SAOUHSC_02630 (p-hydroxybenzoic acid efflux pump subunit AaeA-like beta-barrel domain-containing protein), Staphylococcus aureus

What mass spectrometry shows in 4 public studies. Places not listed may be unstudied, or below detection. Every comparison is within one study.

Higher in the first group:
  monensin-resistant mutant 3 vs susceptible parent strain [Staphylococcus aureus USA300 JE2 strains grown in Mueller-Hinton broth]: 1.5x (n=2)
  TiO2 nanotube surface vs plain 3D-printed titanium surface [Staphylococcus aureus NCTC 8325 bacteria adhered to 3D-printed Ti-6Al-4V ELI surfaces for 8 h]: quantified only in TiO2 nanotubes (n=3)

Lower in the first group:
  sorafenib-resistant isolate (2nd) vs wild type [Staphylococcus aureus NCTC 8325 cells grown in B medium]: 1.5x (n=4)
  sorafenib-resistant isolate (3rd) vs wild type [Staphylococcus aureus NCTC 8325 cells grown in B medium]: 1.6x (n=4)
  A549 cell infection environment vs TSB medium [ciprofloxacin-sensitive Staphylococcus aureus (strain NCTC 8325 background)]: 1.7x (n=3)